LanC-like protein GCL1 (GCL1), Arabidopsis thaliana

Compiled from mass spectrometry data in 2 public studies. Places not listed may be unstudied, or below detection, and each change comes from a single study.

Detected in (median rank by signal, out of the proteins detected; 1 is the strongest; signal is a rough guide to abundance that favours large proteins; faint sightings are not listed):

- seed; rank 3000 of 7800 (1 study)

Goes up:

- Arabidopsis thaliana Col-0 plants | nitrogen starvation vs control with nitrogen | 3.2-fold (n=4)
- Arabidopsis thaliana plants | nitrogen starvation vs control with nitrogen, in atg7 knockout | quantified only in atg7 N starvation (n=4)